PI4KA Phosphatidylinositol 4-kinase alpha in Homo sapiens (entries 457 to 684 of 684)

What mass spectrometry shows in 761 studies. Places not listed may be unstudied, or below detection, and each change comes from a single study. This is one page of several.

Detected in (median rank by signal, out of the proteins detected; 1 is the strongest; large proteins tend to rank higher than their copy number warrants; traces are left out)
intestinal organoid monolayers (Homo sapiens with microbial community) | #3900 of 6300 (1 study)
LM3 cells | #3600 of 5300 (1 study)
mobilized peripheral blood CD34+ cells | #4500 of 8300 (1 study)
skin organoid epidermis | #4100 of 7100 (1 study)
SW620 cells | #4200 of 7300 (2 studies, 3700 to 4700)
RKO cells | #4200 of 7300 (3 studies, 2900 to 4500)
OVCAR-8 cells | #3800 of 6000 (1 study)
OE33 cells | #3700 of 5500 (1 study)
HEK293T cells (Homo sapiens with Severe acute respiratory syndrome coronavirus 2) | #3600 of 5200 (1 study)
OV81.2 cells | #4200 of 7200 (1 study)
LNCaP AI cells | #4100 of 6700 (1 study)
HMy2.C1R cells | #4400 of 7700 (1 study)
HUVEC-CS cells | #3900 of 5900 (1 study)
blastocyst | #3800 of 5800 (1 study)
2-cell embryo | #4000 of 6100 (1 study)
H1299 cells | #4400 of 7500 (2 studies, 3900 to 4900)
jejunal mucosa | #4100 of 6400 (1 study)
pancreatic cancer cells | #4300 of 7000 (2 studies, 4200 to 4300)
WM239A cells | #4300 of 7200 (1 study)
jejunal enteroids | #4200 of 6700 (1 study)
germinal vesicle oocytes | #4000 of 6000 (1 study)
KM12 cells | #4400 of 6700 (1 study)
trophectoderm-like cells | #5200 of 8600 (1 study)
SW1463 cells | #5400 of 8600 (1 study)
SNU-C5 cells (Homo sapiens with Escherichia coli) | #5600 of 9100 (1 study)
SNU-C5 cells | #5300 of 8000 (1 study)
SK-MEL-147 cells | #5300 of 8000 (1 study)
MAST109 cells | #5900 of 8700 (1 study)
Mast97 cells | #6000 of 8700 (1 study)

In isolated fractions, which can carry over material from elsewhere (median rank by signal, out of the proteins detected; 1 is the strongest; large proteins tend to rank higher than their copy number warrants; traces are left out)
retinal pigment epithelium, mitochondria-enriched fraction | #76 of 4100 (1 study)
plasma cells, cell surface | #140 of 3500 (1 study)
LAPC-4 cells, extracellular vesicles | #240 of 5600 (1 study)
metastatic melanoma tissue, extracellular vesicles | #260 of 6000 (1 study)
angular gyrus, sarkosyl-insoluble fraction | #390 of 7500 (1 study)
cerebral cortex, synaptoneurosomes | #410 of 5400 (1 study)
angular gyrus, Sarkosyl-soluble fraction | #360 of 4000 (1 study)
glioblastoma cells, mitochondria-associated membranes | #560 of 7500 (1 study)
MCF10A cells, extracellular vesicles | #220 of 1000 (1 study)
SHEP21N cells, membranes | #530 of 3200 (1 study)
K562 cells, lysosomal insoluble fraction | #580 of 3600 (1 study)
HepG2 cells, mitochondria | #400 of 1700 (1 study)
MDA-MB-231 cells, extracellular vesicles | #430 of 1900 (1 study)
primary NK cells, extracellular vesicles | #420 of 1700 (1 study)
Jurkat cells, extracellular vesicles | #710 of 4600 (1 study)
KE-37 cells, centrosomes | #580 of 3000 (1 study)
cerebral cortex, microvessels | #860 of 6100 (1 study)
Caco-2 cells, membranes | #580 of 2600 (1 study)
foreskin fibroblasts, nucleus | #750 of 4500 (1 study)
HEK293 cells, chromatin | #790 of 4500 (1 study)
A549 cells, early endosomes (Homo sapiens with Influenza A virus) | #1100 of 7400 (1 study)
iPSC-derived astrocytes, extracellular vesicles | #640 of 2700 (1 study)
amniotic fluid, extracellular vesicles | #740 of 3400 (1 study)
trophectoderm stem cells, extracellular vesicles | #640 of 2300 (1 study)
fibroblasts, organelles (Homo sapiens with Murine respirovirus) | #1100 of 6700 (1 study)
MOLM-14 cells, extracellular vesicles | #730 of 2800 (1 study)
fibroblasts, organelles | #1100 of 6700 (1 study)
K562 cells, NP-40-soluble fraction | #1000 of 5400 (1 study)
A549 cells, late endosomes (Homo sapiens with Influenza A virus) | #1300 of 7200 (1 study)
PNT2 cells, membranes | #890 of 3000 (1 study)
HEK293 cells, mitochondria | #1300 of 5700 (2 studies, 1200 to 1400)
K562 cells, lysosomes | #1100 of 3700 (1 study)
HCT116 cells, nucleus | #1300 of 4700 (1 study)
NB-EBC1 cells, plasma membrane | #1400 of 5000 (1 study)
HEK293T cells, microsomes | #1900 of 6400 (1 study)
fibroblasts, nucleus | #1900 of 6600 (1 study)
fibroblasts, nucleus (Homo sapiens with Murine respirovirus) | #1900 of 6600 (1 study)

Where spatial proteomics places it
plasma membrane | MRC-5 cells, NCI-H322 cells, U251 cells, iNeurons, A549 cells
cytoplasm | MRC-5 cells
cytosol | HFFF2 cells, SGBS adipocytes, SGBS preadipocytes

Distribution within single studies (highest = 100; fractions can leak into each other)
hCMEC/D3 cells plasma membrane 100, hCMEC/D3 cells crude membranes 60, HBMEC/ciB cells plasma membrane 56, HBMEC/ciB cells crude membranes 44
foreskin fibroblasts 100, embryoid bodies 47, induced pluripotent stem cells 43
KOPN-8 cells cell surface 100, SUP-B15 cells cell surface 87, TOM-1 cells cell surface 79, BEL-1 cells cell surface 78, down to RS4;11 cells cell surface 17
MM1 cells 100, ML-2 cells 86, KG-1a cells 80, Kasumi-1 cells 74, down to SIG-M5 cells 41
SH-4 cells 100, SK-MEL-1 cells 34, G-361 cells 31, RPMI-7951 cells 29, down to A375 cells 17
COR-L24 cells 100, SU.86.86 cells 63, KYSE-270 cells 42, TT cells 41
SNU-182 cells 100, SNU-387 cells 65, Huh7 cells 36, HuH-6 cells 35, down to HuH-1 cells 9
MIA PaCa-2 cells 100, SW1990 cells 99, HPAC cells 60, AsPC-1 cells 47, down to PANC-1 cells 21
K562 cells 100, GAMG cells 62, HEK293 cells 31, A549 cells 30, down to RKO cells 8
SNU-182 cells 100, SNU-387 cells 65, Huh7 cells 36, Huh-6 cells 35, down to HuH-1 cells 9
CaOV3 cells 100, SK-OV-3 cells 58, NIH:OVCAR-3 cells 33, IGROV1 cells 30, down to OVSAHO cells 16
K562 cells 100, NOMO-1 cells 51, MOLM-16 cells 45
fractions of HEK293T cells: microsomes 100, whole 63, REEP5-positive ER membrane vesicles 46

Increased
human 22Rv1 prostate cancer cells vs human RWPE-1 benign prostate epithelial cells | 22Rv1 prostate cancer cells vs benign RWPE-1 cells, both in MEM | 2.1× (n=3)
human ASC/TERT1 adipose-derived mesenchymal stem cells carrying an empty vector | osteogenic induction for 14 days vs growth medium (day 0), mock control cells | 1.7× (n=3)
human ASC/TERT1 adipose-derived mesenchymal stem cells carrying a control shRNA vector | osteogenic induction for 14 days vs growth medium (day 0), control shRNA cells | 1.8× (n=3)
10-week cortical organoids differentiated from human induced pluripotent stem cells vs human induced pluripotent stem cells (UCLiOO017-A-1 line) | cortical organoids (IDMA medium) vs undifferentiated iPSCs | 3× (n=3)
10-week cortical organoids differentiated from human induced pluripotent stem cells vs human induced pluripotent stem cells (UCLiOO017-A-1 line) | cortical organoids (BrainPhys medium) vs undifferentiated iPSCs | 3.8× (n=3)
human neural stem cells differentiated in culture for 14 days vs human neural stem cells in culture | 14 days of differentiation (PBS) vs undifferentiated | 2× (n=3)
embryoid bodies differentiated from human HS980 embryonic stem cells vs human HS980 embryonic stem cells | embryoid body differentiation vs undifferentiated stem cells | 1.4× (n=3)
extracellular vesicles from human HEK-293T cells | TSPAN2 overexpression vs CD63 overexpression | 1.9× (n=3)
induced hepatocytes differentiated from human iPSCs in culture vs human induced pluripotent stem cells | induced hepatocytes vs iPSCs, both control | 1.7× (n=5)
human hiPSC-derived Ngn2-induced neurons vs human hiPSCs | Ngn2-induced neurons (18 days) vs hiPSCs | 4.3× (n=2)
H9 human embryonic stem cells differentiating into induced neurons by NGN2 induction | day 1 vs day 0 of neuronal differentiation | 1.5× (n=2)
H9 human embryonic stem cells differentiating into induced neurons by NGN2 induction | day 2 vs day 0 of neuronal differentiation | 2.3× (n=2)
H9 human embryonic stem cells differentiating into induced neurons by NGN2 induction | day 4 vs day 0 of neuronal differentiation | 2.2× (n=2)
H9 human embryonic stem cells differentiating into induced neurons by NGN2 induction | day 6 vs day 0 of neuronal differentiation | 2× (n=2); this study has 3 more such comparisons
human iPSC-derived NGN2-induced glial-free excitatory neurons (igNeurons) differentiated from iPSCs | 9 days of differentiation vs undifferentiated iPSCs | 2.5× (n=3)
human iPSC-derived NGN2-induced glial-free excitatory neurons (igNeurons) differentiated from iPSCs | day 40 neurons vs undifferentiated iPSCs | 4.7× (n=3)
human iPSC-derived cells carrying doxycycline-inducible NGN2, cultured feeder-free | day 7 of neuronal induction vs undifferentiated iPSCs | 2.8× (n=3)
human iPSC-derived cells carrying doxycycline-inducible NGN2, cultured feeder-free | day 14 of neuronal induction vs undifferentiated iPSCs | 2.8× (n=3)
human iPSC-derived cardiomyocytes | day 60 vs day 5 of maturation, cTnC D65A mutant | 11× (n=3)
human induced pluripotent stem cells differentiated into keratinocytes in culture | day 17 of differentiation vs day 0 | 2× (n=5)
human Ff-I01 iPSCs differentiated into hepatocyte-like cells in 2D culture | day 11 of differentiation vs day 0 iPSCs | 1.5× (n=3)
human Ff-I01 iPSCs differentiated into hepatocyte-like cells in 2D culture | day 13 of differentiation vs day 0 iPSCs | 2.2× (n=3)
human Ff-I01 iPSCs differentiated into hepatocyte-like cells in 2D culture | day 17 of differentiation vs day 0 iPSCs | 3× (n=2)
human Ff-I01 iPSCs differentiated into hepatocyte-like cells in 2D culture | day 21 of differentiation vs day 0 iPSCs | 2.4× (n=3)
human K562 chronic myeloid leukemia cells and their imatinib-resistant derivative ImR | imatinib-resistant ImR vs parental K562, both drug-free | 1.3× (n=4)
human LNCaP prostate cancer cells vs human RWPE-1 benign prostate epithelial cells | LNCaP prostate cancer cells vs benign RWPE-1 cells, both in MEM | 2× (n=3)
human LUHMES cells differentiated towards neurons in culture | day 15 of differentiation vs day 0, wild type | 1.9× (n=3)
human OCI-Ly8 diffuse large B cell lymphoma cells | EZH2 inhibitor vs DMSO | 2× (n=4)
human PC3 prostate cancer cells vs human RWPE-1 benign prostate epithelial cells | PC3 prostate cancer cells vs benign RWPE-1 cells, both in MEM | 2.4× (n=3)
human ReNcell neural stem cells differentiated into neurons | day 18 vs day 0 of neuronal induction, 3D culture | 1.3× (n=2)
human SK-N-BE2 neuroblastoma cells | VZV infection (22 h) vs uninfected | 1.8× (n=4)
human SK-N-BE2 neuroblastoma cells | VZV infection (30 h) vs uninfected | 1.6× (n=4)
PMA-differentiated human THP-1 macrophages | MVA infection (12 h) vs mock-infected (12 h) | 1.3× (n=2)
human naive pluripotent stem cells differentiated in 2D culture toward trophectoderm | 2% DMSO vs N2B27 medium without DMSO | 1.7×

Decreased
human A375 melanoma cells | gemcitabine (20 nM, 24 h) vs untreated | 1.8× (n=3)
human A549-ACE2 cells | SARS-CoV-2 infection (24 h) vs mock | 2× (n=4)
adrenal gland tissue from children | adrenocortical tumour vs normal adrenal tissue | 1.6× (n=32)
extracellular vesicles isolated from human amniotic fluid | term vs second trimester gestation | 1.9× (n=6)
primary B cells isolated from human peripheral blood and cultured | EBV infection (2 days) vs uninfected | 1.4× (n=3)
primary B cells isolated from human peripheral blood and cultured | EBV infection (4 days) vs uninfected | 1.5× (n=3)
primary B cells isolated from human peripheral blood and cultured | EBV infection (7 days) vs uninfected | 1.7× (n=3)
primary B cells isolated from human peripheral blood and cultured | EBV infection (14 days) vs uninfected | 1.6× (n=3)
primary B cells isolated from human peripheral blood and cultured | EBV infection (28 days) vs uninfected | 1.6× (n=3)
chromatin fraction of human BLaER1 cells | 24 h after induction vs uninduced, both DMSO vehicle | 1.9× (n=3)
primary normal human bronchial epithelial cells (NHBE) grown in culture | SARS-CoV-2 infection vs mock, both vehicle-treated | 1.7× (n=6)
frontal cortex tissue homogenates from human donors | cerebral amyloid angiopathy vs non-demented controls (Braak 0-3) | 1.6× (n=5)
extracellular vesicles from human HEK-293T cells | TSPAN3 overexpression vs CD63 overexpression | 1.6× (n=3)
AIFM1 complex size-exclusion fractions (100-200 kDa) of lysates from human HEK293T cells | AIFM1 knockout vs wild type | quantified only in Wild type (n=4)
human HT-29 colorectal adenocarcinoma cells | 25 µM mitragynine (24 h) vs DMSO vehicle | 2.2× (n=5)
human HT-29 colorectal adenocarcinoma cells | 50 µM mitragynine (24 h) vs DMSO vehicle | 2× (n=5)
human Huh7.5 hepatoma cells transduced with lentivirus | Zika virus infection vs mock, in empty-vector control cells | 2.1× (n=4)
human Huh7.5 hepatoma cells transduced with lentivirus | dengue virus 2 infection vs mock, in empty-vector control cells | 1.5× (n=5)
proliferative early-passage human IMR90 lung fibroblasts | DMAG-17 (3 days) vs untreated | 2× (n=3)
human induced pluripotent stem cells 201B7 vs human dermal fibroblasts HDF1388 in culture | iPSC 201B7 vs parental dermal fibroblasts | 3.7× (n=3)
human K029A melanoma cells | chronic BRAF-inhibitor resistant vs parental, both DMSO-treated | 2.5× (n=3)
lysosomes isolated by Lyso-IP from human K562 CRISPRi cells (total lysosomal extract) | ATP6V1E1 knockdown vs non-targeting control | 1.6× (n=3)
human LNCaP cells | compound T (48 h) vs DMSO | 1.7× (n=3)
mitochondria isolated from human MCF-7 cells | hypoxia (1% O2) vs normoxia | 3.5×
human MCF7 breast cancer cells | tamoxifen-resistant (TAMR) vs parental, both serum-starved and unstimulated | 2.3× (n=3)
extracellular vesicles secreted by human MOLM-14 acute myeloid leukemia cells | 100 nM crenolanib vs DMSO control | 2× (n=3)
extracellular vesicles secreted by human MOLM-14 acute myeloid leukemia cells | 10 nM crenolanib plus 50 nM HPI-1 vs DMSO control | 1.8× (n=3)
human induced pluripotent stem cell-derived retinal pigment epithelium monolayers | 48 h after enzymatic dissociation vs undissociated monolayer | 1.4× (n=3)
human RPE1 cells arrested in G1 with palbociclib | enlarged cells vs contact-inhibited cells, both in palbociclib for 6 days | 1.3× (n=3)
human U-2 OS osteosarcoma cells | 32 °C vs 37 °C in non-silencing control cells | 1.7× (n=4)

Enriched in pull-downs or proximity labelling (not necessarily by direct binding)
anti-FLAG pull-downs from human 293FT cells | FLAG-SPSB1 pull-down vs empty vector pull-down | 2.1× (n=4)
anti-FLAG pull-downs from human AC16 cardiomyocytes | FLAG-PLIN5 pull-down vs FLAG-β-Gal pull-down | 3× (n=3)
StcE E447D mucin pull-downs from human Capan-2 pancreatic cancer cell lysate vs human Capan-2 pancreatic cancer cell lysate | StcE E447D pull-down vs unenriched lysate | 20× (n=3)
streptavidin pull-downs from human Flp-In T-REx HEK293 cells expressing BirA* fusion proteins, treated with tetracycline and biotin | EPHB6-BirA*-FLAG pull-down vs YFP-BirA*-FLAG control | 13× (n=3)
streptavidin pull-downs of biotinylated proteins from human Flp-In T-REx 293 cells expressing TurboID fusions | TurboID-TMEM192 vs cytosolic TurboID-NES, both after starvation and replenishment | 2.4× (n=3)
Halo-tag affinity purifications from transiently transfected human 293T cells | Halo-SAP25 del110-119 pull-down vs Halo alone | 9.7× (n=3)
human 293T cells expressing APEX2 alone or APEX2-tagged ER exit site components | APEX2-SEC13 vs APEX2 alone, in parental cells | quantified only in PAR SEC13 (n=4)
human 293T cells expressing APEX2 alone or APEX2-tagged ER exit site components | APEX2-SEC23B vs APEX2 alone, in parental cells | quantified only in PAR SEC23B (n=4)
human 293T cells expressing APEX2 alone or APEX2-tagged ER exit site components | APEX2-SEC12 vs APEX2 alone, in TECPR2 mutant cells | quantified only in MUT SEC12 (n=4)
human 293T cells expressing APEX2 alone or APEX2-tagged ER exit site components | APEX2-SEC13 vs APEX2 alone, in TECPR2 mutant cells | quantified only in MUT SEC13 (n=4); this study has 2 more such comparisons
streptavidin pull-downs from human HEK293 T-REx cells expressing BirA*-FLAG fusions, induced with tetracycline and treated with biotin | EPHA2-BirA*-FLAG BioID vs YFP-BirA*-FLAG control | 9.2× (n=3)
anti-p53 (DO1) RIME pull-downs from nuclei of human HepG2 cells | p53 pull-down vs IgG control, in starvation medium | 64× (n=3)
KMT2A-rearranged B-cell precursor acute lymphoblastic leukemia patient-derived xenograft cells isolated from spleens of NSG mice | surface biotinylation pull-down vs non-biotinylated control | 2.5× (n=11)
anti-ITM2B immunoprecipitates from post-mortem human retina | mouse anti-ITM2B pull-down vs mouse IgG control | 9.4× (n=3, technical repeats)
streptavidin pull-downs from human SH-SY5Y cells stably expressing myc-APEX2-CCNF | APEX2-CCNF biotinylation with biotin-phenol vs without biotin-phenol | quantified only in with biotin-phenol (n=3)

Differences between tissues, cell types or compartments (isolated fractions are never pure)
Homo sapiens | embryonal carcinoma cells vs foreskin fibroblasts | quantified only in Fibroblasts (n=3)
extracellular vesicles isolated by density gradient from postmortem brain tissue of individuals with Alzheimer's disease | density fraction 4 (endo-lysosomal-enriched EVs) vs fraction 1 (plasma membrane-enriched EVs) | 2.8× higher (n=8)
extracellular vesicles isolated by density gradient from postmortem brain tissue of individuals with Alzheimer's disease | density fraction 8 vs fraction 1 | 2.5× higher (n=5)
washed milk fat globules from human breast milk | milk fat globule membrane fraction vs intact milk fat globules | 6.7× higher (n=12)
Homo sapiens CD4+ T cells | membrane/organelle fraction vs cytosol, resting cells | 1.7× higher (n=3)
Homo sapiens | embryonic stem cells vs foreskin fibroblasts | 2.1× lower (n=3)
Homo sapiens | fibroblasts vs iPSCs | 1.9× higher (n=3)
Homo sapiens foreskin fibroblasts | nuclear vs cytoplasmic fraction, mock-infected | 21× higher (n=3)
Homo sapiens plasma membrane | HBMEC/ciB vs hCMEC/D3 plasma membrane | 1.8× lower (n=3)
Homo sapiens hCMEC/D3 cells | plasma membrane vs crude membrane in hCMEC/D3 cells | 1.6× higher (n=3)
Homo sapiens HEK293F cells | nuclear fraction vs cytoplasmic fraction | 1.7× higher (n=4)
human HEK293T cells expressing cleavable epitope-tagged REEP5 | microsomes vs cell lysate | 1.4× higher (n=3)
Homo sapiens | hiPS cells vs HEK293 cells, both carrying inducible KRAB-dCas9 | 3.2× lower (n=3)
extracellular vesicles from conditioned medium of human Jurkat cells | 30,000 g pellet vs 10,000 g pellet | 1.9× higher (n=3)
extracellular vesicles from conditioned medium of human Jurkat cells | 100,000 g pellet vs 10,000 g pellet | 2.6× higher (n=3)
Homo sapiens | KURAMOCHI vs CAOV3 cells | 3.5× lower (n=6)
Homo sapiens | RKO cells vs iPSCs | 1.5× higher (n=3)
Homo sapiens trophectoderm stem cells | extracellular vesicles vs whole cell lysate | 11× higher (n=6)
laser-microdissected formalin-fixed post-mortem human brain tissue | white matter vs cortex in control brain | 12× lower (n=3)

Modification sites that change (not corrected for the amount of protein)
S1436 phosphorylation (P42356): human 5637 bladder cancer cells | hypoxia and glucose deprivation vs normoxia and glucose-replete | 2.2× higher (n=3)
S1436 phosphorylation (P42356): human coronary artery endothelial cells in culture | VEGFA (5 min) vs untreated | 2× lower (n=4)
S1436 phosphorylation (P42356): human skin-derived mast cells cultured from skin | SCF (8 min) vs untreated | 2.2× lower (n=3)
S1436 phosphorylation (P42356): human skin-derived mast cells cultured from foreskin tissue | SCF (8 min) vs untreated | 2.2× lower (n=3)
S1436 phosphorylation (P42356): human pluripotent stem cells differentiating into cerebral organoids | 8 days vs 0 min of differentiation | 1.9× higher (n=4)
S1436 phosphorylation (P42356): human U251 glioblastoma cells carrying doxycycline-inducible shRNA | DYRK1A knockdown (doxycycline 72 h) vs same cells without doxycycline | 2× lower (n=4)
S1466 phosphorylation (P42356): human ML-1 cells | 10% serum (10 min) vs untreated | 41× lower (n=4)
S230 phosphorylation (P42356): human 5637 bladder cancer cells | hypoxia and glucose deprivation vs normoxia and glucose-replete | 1.9× higher (n=3)
S230 phosphorylation (P42356): differentiated human SGBS adipocytes at day 12 | 2 µM rosiglitazone vs solvent control | 3.5× lower (n=4)
S230 phosphorylation (P42356): differentiated human SGBS adipocytes at day 12 vs human SGBS preadipocytes | differentiated adipocytes (solvent) vs preadipocytes | 1.9× higher (n=4)
S230 phosphorylation (P42356): human pluripotent stem cells differentiating into cerebral organoids | 8 days vs 0 min of differentiation | 1.8× higher (n=4)
S230 phosphorylation (P42356): human T24 bladder cancer cells | hypoxia and glucose deprivation vs normoxia and glucose-replete | 2.7× higher (n=3)
S256 phosphorylation (P42356): human HaCaT cells | 10% serum (10 min) vs untreated | 5.3× higher (n=4)
S256 phosphorylation (P42356): human retinal pigment epithelial cells | USP7 inhibitor (2 h) vs untreated | 1.5× higher (n=3)
S256 phosphorylation (P42356): differentiated human SGBS adipocytes at day 12 vs human SGBS preadipocytes | differentiated adipocytes (solvent) vs preadipocytes | 4× higher (n=4)
S257 phosphorylation (P42356): human BL-2 Burkitt lymphoma cells | 30 min anti-IgM stimulation vs unstimulated, both with DMSO solvent | 1.6× higher (n=2)
S257 phosphorylation (P42356): washed blood platelets from healthy adult volunteers | CRP-XL (10 µg/ml, 5 min) vs resting | 2.2× lower (n=5)
S257 phosphorylation (P42356): human DLD-1 cells | 10% serum (10 min) vs untreated | 1.5× higher (n=4)
S257 phosphorylation (P42356): human MIA PaCa-2 pancreatic cancer cells | MRTX1257 (24 h) vs DMSO | 1.4× higher (n=4)
S257 phosphorylation (P42356): differentiated human SGBS adipocytes at day 12 vs human SGBS preadipocytes | differentiated adipocytes (solvent) vs preadipocytes | 3.2× higher (n=4)
S257 phosphorylation (P42356): human skin-derived mast cells cultured from skin | SCF (8 min) vs untreated | 1.8× higher (n=3)
S257 phosphorylation (P42356): human skin-derived mast cells cultured from skin | SCF (30 min) vs untreated | 2.3× higher (n=3)
S257 phosphorylation (P42356): human skin-derived mast cells cultured from foreskin tissue | SCF (8 min) vs untreated | 1.8× higher (n=3)
S257 phosphorylation (P42356): human skin-derived mast cells cultured from foreskin tissue | SCF (30 min) vs untreated | 2.3× higher (n=3)
S257 phosphorylation (P42356): human SW837 colorectal cancer cells | MRTX1257 (72 h) vs DMSO | 1.3× higher (n=4)
S257 phosphorylation (P42356): human WM239a melanoma cells stably expressing BRAF V600E | trametinib (1 µM, 2 h) vs DMSO | 4.6× lower (n=4)
S259 phosphorylation (P42356): human BL-2 Burkitt lymphoma cells | 30 min anti-IgM stimulation vs unstimulated, both with DMSO solvent | 1.5× higher (n=2)
S259 phosphorylation (P42356): human pluripotent stem cells differentiating into cerebral organoids | 8 days vs 0 min of differentiation | 1.9× higher (n=4)
S260 phosphorylation (P42356): human 59M ovarian cancer cells | CT45 siRNA vs control siRNA, untreated | 2.1× lower (n=4)
S260 phosphorylation (P42356): human cardiac myocytes (HCM) in culture | 10% serum (10 min) vs untreated | 3.3× lower (n=4)
S260 phosphorylation (P42356): human DLD-1 cells | 10% serum (10 min) vs untreated | 2.5× lower (n=4)
S260 phosphorylation (P42356): human HaCaT cells | 10% serum (10 min) vs untreated | 62× lower (n=4)
S260 phosphorylation (P42356): human foreskin fibroblast HFF-1 cells | monkeypox virus infection (24 h) vs mock | 1.8× higher (n=5)
S260 phosphorylation (P42356): human ML-1 cells | 10% serum (10 min) vs untreated | 5.9× lower (n=4)
S260 phosphorylation (P42356): human skin-derived mast cells cultured from skin | SCF (8 min) vs untreated | 1.6× higher (n=3)
S260 phosphorylation (P42356): human skin-derived mast cells cultured from skin | SCF (30 min) vs untreated | 1.8× higher (n=3)
S260 phosphorylation (P42356): human skin-derived mast cells cultured from foreskin tissue | SCF (8 min) vs untreated | 1.6× higher (n=3)
S260 phosphorylation (P42356): human skin-derived mast cells cultured from foreskin tissue | SCF (30 min) vs untreated | 1.8× higher (n=3)
S262 phosphorylation (P42356): human 59M ovarian cancer cells | CT45 siRNA vs control siRNA, carboplatin | 3.5× lower (n=4)
S265 phosphorylation (P42356): human BL-2 Burkitt lymphoma cells | 30 min anti-IgM stimulation vs unstimulated, both with DMSO solvent | 1.8× lower (n=2)
S265 phosphorylation (P42356): human pancreatic ductal adenocarcinoma cells | copanlisib (24 h) vs vehicle control (24 h) | 1.7× lower (n=3)
S265 phosphorylation (P42356): human pancreatic ductal adenocarcinoma cells | copanlisib plus subasumstat (24 h) vs vehicle control (24 h) | 1.5× lower (n=3)
S265 phosphorylation (P42356): human RPE-1 retinal pigment epithelial cells | kinase-dead DYRK1A(K188R)-SFB vs wild-type DYRK1A-SFB overexpression | 1.4× higher (n=4)
T250 phosphorylation (P42356): human cardiac myocytes (HCM) in culture | 10% serum (10 min) vs untreated | 1.8× lower (n=4)
T250 phosphorylation (P42356): human DLD-1 cells | 10% serum (10 min) vs untreated | 2.8× lower (n=4)
T250 phosphorylation (P42356): human U251 glioblastoma cells | 10 µM ALGERNON (72 h) vs untreated | 1.6× lower (n=4)
Y1154 tyrosine phosphorylation (P42356): human HBL1 B-cell lymphoma cells | CSK inhibitor (15 min) vs DMSO | 2.2× lower (n=3)
Y1154 tyrosine phosphorylation (P42356): human TMD8 B-cell lymphoma cells expressing analog-sensitive CSK-T266G | 3-IB-PP1 (120 min) vs DMSO | 12× higher (n=2)